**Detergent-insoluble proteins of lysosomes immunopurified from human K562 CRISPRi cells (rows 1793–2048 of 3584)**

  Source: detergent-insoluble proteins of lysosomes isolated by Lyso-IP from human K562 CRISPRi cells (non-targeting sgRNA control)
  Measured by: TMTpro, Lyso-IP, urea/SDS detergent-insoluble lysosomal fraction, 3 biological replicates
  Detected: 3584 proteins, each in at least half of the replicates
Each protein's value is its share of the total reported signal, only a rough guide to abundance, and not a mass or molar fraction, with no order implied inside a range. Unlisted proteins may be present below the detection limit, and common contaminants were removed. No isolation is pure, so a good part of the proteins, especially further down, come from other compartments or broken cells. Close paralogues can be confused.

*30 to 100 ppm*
symbol	accession	protein	known location
ABHD11	Q8NFV4	sn-1-specific diacylglycerol lipase ABHD11	mitochondrion
ABHD16A	O95870	Phosphatidylserine lipase ABHD16A	membrane
ABI1	Q8IZP0	Abl interactor 1	cytoplasm and nucleus
ACAT2	Q9BWD1	Acetyl-CoA acetyltransferase, cytosolic	cytoplasm and cytosol
ACTR3	P61158	Actin-related protein 3	cytoplasm and cytoskeleton
ACY1	Q03154	Aminoacylase-1	cytoplasm
ACYP1	P07311	Acylphosphatase-1	
ADAM10	O14672	Disintegrin and metalloproteinase domain-containing protein 10	cell membrane and Golgi
ADAR	P55265	Double-stranded RNA-specific adenosine deaminase	cytoplasm and nucleus
AKAP8L	Q9ULX6	A-kinase anchor protein 8-like	nucleus and pml body
ALDH9A1	P49189	4-trimethylaminobutyraldehyde dehydrogenase	cytoplasm and cytosol
ALG5	Q9Y673	Dolichyl-phosphate beta-glucosyltransferase	endoplasmic reticulum
ALYREF	Q86V81	THO complex subunit 4	nucleus and cytoplasm
AMMECR1	Q9Y4X0	Nuclear protein AMMECR1	nucleus
AP1AR	Q63HQ0	AP-1 complex-associated regulatory protein	Golgi and late endosome
AP1S2	P56377	AP-1 complex subunit sigma-2	Golgi and cytoplasmic vesicle membrane
APEX1	P27695	DNA repair nuclease/redox regulator APEX1	nucleus and nucleolus
API5	Q9BZZ5	Apoptosis inhibitor 5	nucleus and cytoplasm
ARFIP1	P53367	Arfaptin-1	Golgi
ARL6IP4	Q66PJ3	ADP-ribosylation factor-like protein 6-interacting protein 4	nucleus and nucleolus
ARPC5	O15511	Actin-related protein 2/3 complex subunit 5	cytoplasm and cytoskeleton
ASPH	Q12797	Aspartyl/asparaginyl beta-hydroxylase	endoplasmic reticulum and sarcoplasmic reticulum membrane
ATP12A	P54707	Potassium-transporting ATPase alpha chain 2	apical cell membrane
ATP5IF1	Q9UII2	ATPase inhibitor, mitochondrial	mitochondrion
BLOC1S2	Q6QNY1	Biogenesis of lysosome-related organelles complex 1 subunit 2	cytoplasm and cytoskeleton
BNIP1	Q12981	Vesicle transport protein SEC20	endoplasmic reticulum and mitochondrion
BST2	Q10589	Bone marrow stromal antigen 2	Golgi and cell membrane
CC2D1A	Q6P1N0	Coiled-coil and C2 domain-containing protein 1A	cytoplasm and nucleus
CCDC12	Q8WUD4	Coiled-coil domain-containing protein 12	
CCNY	Q8ND76	Cyclin-Y	cell membrane and nucleus
CD151	P48509	CD151 antigen	cell membrane
CD47	Q08722	Leukocyte surface antigen CD47	cell membrane
CDCA8	Q53HL2	Borealin	nucleus and nucleolus
CDK11B	P21127	Cyclin-dependent kinase 11B	cytoplasm and nucleus
CDKAL1	Q5VV42	Threonylcarbamoyladenosine tRNA methylthiotransferase	endoplasmic reticulum
CEP135	Q66GS9	Centrosomal protein of 135 kDa	cytoplasm and cytoskeleton
CERT1	Q9Y5P4	Ceramide transfer protein	cytoplasm and Golgi
CFH	P08603	Complement factor H	secreted
CHID1	Q9BWS9	Chitinase domain-containing protein 1	secreted and lysosome
CHMP1B	Q7LBR1	Charged multivesicular body protein 1b	cytoplasm and cytosol
CHMP2A	O43633	Charged multivesicular body protein 2a	late endosome membrane and nucleus
CIAPIN1	Q6FI81	Anamorsin	cytoplasm and nucleus
COA6	Q5JTJ3	Cytochrome c oxidase assembly factor 6 homolog	mitochondrion
COASY	Q13057	Bifunctional coenzyme A synthase	cytoplasm and mitochondrion
COPG2	Q9UBF2	Coatomer subunit gamma-2	cytoplasm and cytosol
COPS3	Q9UNS2	COP9 signalosome complex subunit 3	cytoplasm and nucleus
COPS4	Q9BT78	COP9 signalosome complex subunit 4	cytoplasm and nucleus
CORO1B	Q9BR76	Coronin-1B	cytoplasm and cytoskeleton
CORO2A	Q92828	Coronin-2A	
COX7B	P24311	Cytochrome c oxidase subunit 7B, mitochondrial	mitochondrion
CPT2	P23786	Carnitine O-palmitoyltransferase 2, mitochondrial	mitochondrion
CREG1	O75629	Protein CREG1	secreted
CROCC2	H7BZ55	Ciliary rootlet coiled-coil protein 2	
CSNK1G2	P78368	Casein kinase I isoform gamma-2	cytoplasm and cell cortex
DAG1	Q14118	Dystroglycan 1	secreted and extracellular space
DBNL	Q9UJU6	Drebrin-like protein	cytoplasm and cytoskeleton
DCAF7	P61962	DDB1- and CUL4-associated factor 7	cytoplasm and nucleus
DDX27	Q96GQ7	Probable ATP-dependent RNA helicase DDX27	nucleus and nucleolus
DGCR2	P98153	Integral membrane protein DGCR2/IDD	membrane
DHCR24	Q15392	Delta(24)-sterol reductase	endoplasmic reticulum and Golgi
DNAJC1	Q96KC8	DnaJ homolog subfamily C member 1	endoplasmic reticulum and nucleus
DNAJC6	O75061	Auxilin	cytoplasmic vesicle and clathrin-coated vesicle
DSTYK	Q6XUX3	Dual serine/threonine and tyrosine protein kinase	cytoplasm and cell membrane
ECI2	O75521	Enoyl-CoA delta isomerase 2	mitochondrion and peroxisome
EDC4	Q6P2E9	Enhancer of mRNA-decapping protein 4	cytoplasm and p-body
EIF1B	O60739	Eukaryotic translation initiation factor 1b	
ELAPOR2	A8MWY0	Endosome/lysosome-associated apoptosis and autophagy regulator family member 2	cell membrane
EPHB6	O15197	Ephrin type-B receptor 6	membrane and secreted
F11R	Q9Y624	Junctional adhesion molecule A	cell junction and tight junction
FADS1	O60427	Acyl-CoA (8-3)-desaturase	endoplasmic reticulum and mitochondrion
FADS3	Q9Y5Q0	Fatty acid desaturase 3	endoplasmic reticulum
FAM98A	Q8NCA5	Protein FAM98A	
FBXL20	Q96IG2	F-box/LRR-repeat protein 20	cytoplasm
FCGR2C	P31995	Low affinity immunoglobulin gamma Fc region receptor II-c	cytoplasm and cell membrane
FKBP1A	P62942	Peptidyl-prolyl cis-trans isomerase FKBP1A	cytoplasm and cytosol
FN1	P02751	Fibronectin	secreted and extracellular space
FXR1	P51114	RNA-binding protein FXR1	cytoplasm and cytoplasmic ribonucleoprotein granule
GAA	P10253	Lysosomal alpha-glucosidase	lysosome
GBA1	P04062	Lysosomal acid glucosylceramidase	lysosome
GM2A	P17900	Ganglioside GM2 activator	lysosome
GOLGA7	Q7Z5G4	Golgin subfamily A member 7	Golgi
GOLM2	Q6P4E1	Protein GOLM2	membrane
GOLPH3	Q9H4A6	Golgi phosphoprotein 3	Golgi and mitochondrion
GOT1	P17174	Aspartate aminotransferase, cytoplasmic	cytoplasm
GRHPR	Q9UBQ7	Glyoxylate reductase/hydroxypyruvate reductase	
GRPEL2	Q8TAA5	GrpE protein homolog 2, mitochondrial	mitochondrion
GSR	P00390	Glutathione reductase, mitochondrial	mitochondrion and cytoplasm
GTF2B	Q00403	Transcription initiation factor IIB	nucleus and chromosome
H2AX	P16104	Histone H2AX	nucleus and chromosome
HIKESHI	Q53FT3	Protein Hikeshi	cytoplasm and cytosol
HNRNPLL	Q8WVV9	Heterogeneous nuclear ribonucleoprotein L-like	
HNRNPUL1	Q9BUJ2	Heterogeneous nuclear ribonucleoprotein U-like protein 1	nucleus
HNRNPUL2	Q1KMD3	Heterogeneous nuclear ribonucleoprotein U-like protein 2	nucleus
HOXA4	Q00056	Homeobox protein Hox-A4	nucleus
IGBP1	P78318	Immunoglobulin-binding protein 1	cytoplasm
IK	Q13123	Protein Red	nucleus and nucleoplasm
IL2RG	P31785	Cytokine receptor common subunit gamma	cell membrane and cell surface
ISYNA1	Q9NPH2	Inositol-3-phosphate synthase 1	cytoplasm
ITM2C	Q9NQX7	Integral membrane protein 2C	lysosome and cell membrane
ITSN2	Q9NZM3	Intersectin-2	cytoplasm
KPNA3	O00505	Importin subunit alpha-4	cytoplasm and nucleus
KPNA5	O15131	Importin subunit alpha-6	cytoplasm
LANCL2	Q9NS86	LanC-like protein 2	nucleus and cytoplasm
LBR	Q14739	Delta(14)-sterol reductase LBR	nucleus and endoplasmic reticulum
LIMA1	Q9UHB6	LIM domain and actin-binding protein 1	cytoplasm and cell junction
LIN28B	Q6ZN17	Protein lin-28 homolog B	nucleus and nucleolus
LRRC8D	Q7L1W4	Volume-regulated anion channel subunit LRRC8D	cell membrane and endoplasmic reticulum
LRSAM1	Q6UWE0	E3 ubiquitin-protein ligase LRSAM1	cytoplasm
LSM14B	Q9BX40	Protein LSM14 homolog B	cytoplasm and cytoplasmic ribonucleoprotein granule
LTV1	Q96GA3	Protein LTV1 homolog	cytoplasm
LUZP1	Q86V48	Leucine zipper protein 1	cytoplasm and cytoskeleton
LYRM7	Q5U5X0	Complex III assembly factor LYRM7	mitochondrion
MAP4	P27816	Microtubule-associated protein 4	cytoplasm and cytoskeleton
MAP4K4	O95819	Mitogen-activated protein kinase kinase kinase kinase 4	cytoplasm
MAPK3	P27361	Mitogen-activated protein kinase 3	cytoplasm and nucleus
MAPRE2	Q15555	Microtubule-associated protein RP/EB family member 2	cytoplasm and cytoskeleton
MARCKSL1	P49006	MARCKS-related protein	cytoplasm and cytoskeleton
MBLAC2	Q68D91	Acyl-coenzyme A thioesterase MBLAC2	endoplasmic reticulum and cell membrane
METTL13	Q8N6R0	eEF1A lysine and N-terminal methyltransferase	cytoplasm and nucleus
MPZL1	O95297	Myelin protein zero-like protein 1	membrane
MRPL20	Q9BYC9	Large ribosomal subunit protein bL20m	mitochondrion
MRPL3	P09001	Large ribosomal subunit protein uL3m	mitochondrion
MRPL4	Q9BYD3	Large ribosomal subunit protein uL4m	mitochondrion
MRPL53	Q96EL3	Large ribosomal subunit protein mL53	mitochondrion
MRPS17	Q9Y2R5	Small ribosomal subunit protein uS17m	mitochondrion
MRPS26	Q9BYN8	Small ribosomal subunit protein mS26	mitochondrion
MRPS35	P82673	Small ribosomal subunit protein mS35	mitochondrion
MTPAP	Q9NVV4	Poly(A) RNA polymerase, mitochondrial	cytoplasm and mitochondrion
NAA50	Q9GZZ1	N-alpha-acetyltransferase 50	cytoplasm and nucleus
NAF1	Q96HR8	H/ACA ribonucleoprotein complex non-core subunit NAF1	cytoplasm and nucleus
NAGLU	P54802	Alpha-N-acetylglucosaminidase	lysosome
NDRG2	Q9UN36	Protein NDRG2	cytoplasm and perinuclear region
NDUFA10	O95299	NADH dehydrogenase [ubiquinone] 1 alpha subcomplex subunit 10, mitochondrial	mitochondrion
NDUFA13	Q9P0J0	NADH dehydrogenase [ubiquinone] 1 alpha subcomplex subunit 13	mitochondrion and nucleus
NDUFA4	O00483	Cytochrome c oxidase subunit NDUFA4	mitochondrion
NDUFA8	P51970	NADH dehydrogenase [ubiquinone] 1 alpha subcomplex subunit 8	mitochondrion
NDUFB11	Q9NX14	NADH dehydrogenase [ubiquinone] 1 beta subcomplex subunit 11, mitochondrial	mitochondrion
NDUFB5	O43674	NADH dehydrogenase [ubiquinone] 1 beta subcomplex subunit 5, mitochondrial	mitochondrion
NENF	Q9UMX5	Neudesin	secreted and extracellular space
NFX1	Q12986	Transcriptional repressor NF-X1	nucleus
NHERF2	Q15599	Na(+)/H(+) exchange regulatory cofactor NHE-RF2	endomembrane system and nucleus
NHLRC3	Q5JS37	NHL repeat-containing protein 3	secreted
NOB1	Q9ULX3	RNA-binding protein NOB1	nucleus
NRSN2	Q9GZP1	Neurensin-2	membrane
NT5C	Q8TCD5	5'(3')-deoxyribonucleotidase, cytosolic type	cytoplasm
NUP85	Q9BW27	Nuclear pore complex protein Nup85	nucleus and nuclear pore complex
NXF1	Q9UBU9	Nuclear RNA export factor 1	nucleus and nucleoplasm
OS9	Q13438	Protein OS-9	endoplasmic reticulum
OXCT1	P55809	Succinyl-CoA:3-ketoacid coenzyme A transferase 1, mitochondrial	mitochondrion
OXSR1	O95747	Serine/threonine-protein kinase OSR1	cytoplasm
PACSIN3	Q9UKS6	Protein kinase C and casein kinase substrate in neurons protein 3	cytoplasm and cell membrane
PBXIP1	Q96AQ6	Pre-B-cell leukemia transcription factor-interacting protein 1	cytoplasm and cytoskeleton
PCBP4	P57723	Poly(rC)-binding protein 4	cytoplasm
PDHX	O00330	Pyruvate dehydrogenase protein X component, mitochondrial	mitochondrion
PDXK	O00764	Pyridoxal kinase	cytoplasm and cytosol
PEBP1	P30086	Phosphatidylethanolamine-binding protein 1	cytoplasm
PGK2	P07205	Phosphoglycerate kinase 2	cytoplasm
PGM2	Q96G03	Phosphopentomutase	cytoplasm and cytosol
PIGS	Q96S52	GPI-anchor transamidase component PIGS	endoplasmic reticulum
PKN1	Q16512	Serine/threonine-protein kinase N1	cytoplasm and nucleus
PLEKHM2	Q8IWE5	Pleckstrin homology domain-containing family M member 2	cytoplasm and lysosome
POC1A	Q8NBT0	POC1 centriolar protein homolog A	cytoplasm and cytoskeleton
POFUT1	Q9H488	GDP-fucose protein O-fucosyltransferase 1	endoplasmic reticulum
POLR1A	O95602	DNA-directed RNA polymerase I subunit RPA1	nucleus and nucleolus
PPIL4	Q8WUA2	Peptidyl-prolyl cis-trans isomerase-like 4	nucleus
PPP1CC	P36873	Serine/threonine-protein phosphatase PP1-gamma catalytic subunit	cytoplasm and nucleus
PRKAR2A	P13861	cAMP-dependent protein kinase type II-alpha regulatory subunit	cytoplasm and cell membrane
PRMT8	Q9NR22	Protein arginine N-methyltransferase 8	cell membrane
PRRC2C	Q9Y520	Protein PRRC2C	cytoplasm and stress granule
PSMA1	P25786	Proteasome subunit alpha type-1	cytoplasm and nucleus
PSME1	Q06323	Proteasome activator complex subunit 1	
PSME4	Q14997	Proteasome activator complex subunit 4	cytoplasm and cytosol
PTCD1	O75127	Pentatricopeptide repeat-containing protein 1, mitochondrial	mitochondrion
RAB20	Q9NX57	Ras-related protein Rab-20	Golgi and cytoplasmic vesicle
RAB3D	O95716	Ras-related protein Rab-3D	cell membrane
RAB6A	P20340	Ras-related protein Rab-6A	Golgi and cytoplasmic vesicle
RAB9B	Q9NP90	Ras-related protein Rab-9B	cell membrane and cytoplasmic vesicle
RBM12B	Q8IXT5	RNA-binding protein 12B	
RBM39	Q14498	RNA-binding protein 39	nucleus
RBMX2	Q9Y388	RNA-binding motif protein, X-linked 2	nucleus
RDH11	Q8TC12	Retinol dehydrogenase 11	endoplasmic reticulum
REPS1	Q96D71	RalBP1-associated Eps domain-containing protein 1	membrane and clathrin-coated pit
RHD	Q02161	Blood group Rh(D) polypeptide	cell membrane
RHOXF2	Q9BQY4	Rhox homeobox family member 2	nucleus
RPS19BP1	Q86WX3	Active regulator of SIRT1	nucleus and nucleolus
RRP12	Q5JTH9	RRP12-like protein	nucleus and nucleolus
RRP1B	Q14684	Ribosomal RNA processing protein 1 homolog B	nucleus and nucleolus
RRP36	Q96EU6	Ribosomal RNA processing protein 36 homolog	nucleus and nucleolus
SAMM50	Q9Y512	Sorting and assembly machinery component 50 homolog	mitochondrion and cytoplasm
SASS6	Q6UVJ0	Spindle assembly abnormal protein 6 homolog	cytoplasm and cytoskeleton
SCAMP2	O15127	Secretory carrier-associated membrane protein 2	Golgi and recycling endosome membrane
SGTA	O43765	Small glutamine-rich tetratricopeptide repeat-containing protein alpha	cytoplasm and nucleus
SKA1	Q96BD8	SKA complex subunit 1	cytoplasm and cytoskeleton
SLC12A7	Q9Y666	Solute carrier family 12 member 7	cell membrane
SLC12A9	Q9BXP2	Solute carrier family 12 member 9	cell membrane and lysosome
SLC20A2	Q08357	Sodium-dependent phosphate transporter 2	cell membrane and apical cell membrane
SLC25A13	Q9UJS0	Electrogenic aspartate/glutamate antiporter SLC25A13, mitochondrial	mitochondrion
SLC4A1	P02730	Band 3 anion transport protein	cell membrane and basolateral cell membrane
SLC9A1	P19634	Sodium/hydrogen exchanger 1	cell membrane and basolateral cell membrane
SMCHD1	A6NHR9	Structural maintenance of chromosomes flexible hinge domain-containing protein 1	chromosome
SMPD4	Q9NXE4	Sphingomyelin phosphodiesterase 4	endoplasmic reticulum and Golgi
SNW1	Q13573	SNW domain-containing protein 1	nucleus
SORD	Q00796	Sorbitol dehydrogenase	mitochondrion and cell projection
SPAG5	Q96R06	Sperm-associated antigen 5	cytoplasm and cytoskeleton
SPECC1	Q5M775	Cytospin-B	nucleus and membrane
SPI1	P17947	Transcription factor PU.1	nucleus
SPTBN2	O15020	Spectrin beta chain, non-erythrocytic 2	cytoplasm and cytoskeleton
SRGAP2	O75044	SLIT-ROBO Rho GTPase-activating protein 2	cell membrane and cell projection
SRM	P19623	Spermidine synthase	
SRPK1	Q96SB4	SRSF protein kinase 1	cytoplasm and nucleus
SRRM1	Q8IYB3	Serine/arginine repetitive matrix protein 1	nucleus
SRRM2	Q9UQ35	Serine/arginine repetitive matrix protein 2	nucleus
SRSF6	Q13247	Serine/arginine-rich splicing factor 6	nucleus
ST3GAL2	Q16842	CMP-N-acetylneuraminate-beta-galactosamide-alpha-2,3-sialyltransferase 2	Golgi and secreted
STAMBP	O95630	STAM-binding protein	nucleus and membrane
STEEP1	Q9H5V9	STING ER exit protein	cytoplasm and endoplasmic reticulum
STX18	Q9P2W9	Syntaxin-18	endoplasmic reticulum and Golgi
TELO2	Q9Y4R8	Telomere length regulation protein TEL2 homolog	cytoplasm and membrane
TIMM8A	O60220	Mitochondrial import inner membrane translocase subunit Tim8 A	mitochondrion
TMEM168	Q9H0V1	Transmembrane protein 168	nucleus
TMEM185B	Q9H7F4	Transmembrane protein 185B	membrane
TMEM43	Q9BTV4	Transmembrane protein 43	endoplasmic reticulum and nucleus
TMOD1	P28289	Tropomodulin-1	cytoplasm and cytoskeleton
TMPO	P42166	Lamina-associated polypeptide 2, isoform alpha	nucleus and chromosome
TMT1A	Q9H8H3	Thiol S-methyltransferase TMT1A	lipid droplet and endoplasmic reticulum
TNFRSF1B	P20333	Tumor necrosis factor receptor superfamily member 1B	cell membrane and secreted
TNFRSF8	P28908	Tumor necrosis factor receptor superfamily member 8	cell membrane and cytoplasm
TOM1	O60784	Target of Myb1 membrane trafficking protein	cytoplasm and endosome membrane
TOMM40	O96008	Mitochondrial import receptor subunit TOM40 homolog	mitochondrion
TOR4A	Q9NXH8	Torsin-4A	membrane
TRAF7	Q6Q0C0	E3 ubiquitin-protein ligase TRAF7	cytoplasmic vesicle and cytoplasm
TSPAN14	Q8NG11	Tetraspanin-14	cell membrane
TSPAN3	O60637	Tetraspanin-3	membrane
TVP23C	Q96ET8	Golgi apparatus membrane protein TVP23 homolog C	membrane
TXNRD2	Q9NNW7	Thioredoxin reductase 2, mitochondrial	mitochondrion
U2AF1	Q01081	Splicing factor U2AF 35 kDa subunit	nucleus
UBA5	Q9GZZ9	Ubiquitin-like modifier-activating enzyme 5	cytoplasm and nucleus
UBAP2L	Q14157	Ubiquitin-associated protein 2-like	nucleus and chromosome
UBE2V1	Q13404	Ubiquitin-conjugating enzyme E2 variant 1	nucleus
UBL4A	P11441	Ubiquitin-like protein 4A	cytoplasm and cytosol
UFSP2	Q9NUQ7	Ufm1-specific protease 2	endoplasmic reticulum and cytoplasm
UGP2	Q16851	UTP--glucose-1-phosphate uridylyltransferase	cytoplasm
USE1	Q9NZ43	Vesicle transport protein USE1	endoplasmic reticulum
UTP4	Q969X6	U3 small nucleolar RNA-associated protein 4 homolog	nucleus and nucleolus
VBP1	P61758	Prefoldin subunit 3	cytoplasm and nucleus
VPS37B	Q9H9H4	Vacuolar protein sorting-associated protein 37B	late endosome membrane
WDR11	Q9BZH6	WD repeat-containing protein 11	cytoplasm and cytoskeleton
WDR26	Q9H7D7	WD repeat-containing protein 26	cytoplasm and nucleus
WDR41	Q9HAD4	WD repeat-containing protein 41	cytoplasm
WWP1	Q9H0M0	NEDD4-like E3 ubiquitin-protein ligase WWP1	cytoplasm and cell membrane
YIPF3	Q9GZM5	Protein YIPF3	cell membrane and cytoplasm
YME1L1	Q96TA2	ATP-dependent zinc metalloprotease YME1L1	mitochondrion
YOD1	Q5VVQ6	Ubiquitin thioesterase OTU1	cytoplasm
YTHDF3	Q7Z739	YTH domain-containing family protein 3	cytoplasm and cytosol
ZFAND2B	Q8WV99	AN1-type zinc finger protein 2B	endoplasmic reticulum
ZFP91	Q96JP5	E3 ubiquitin-protein ligase ZFP91	nucleus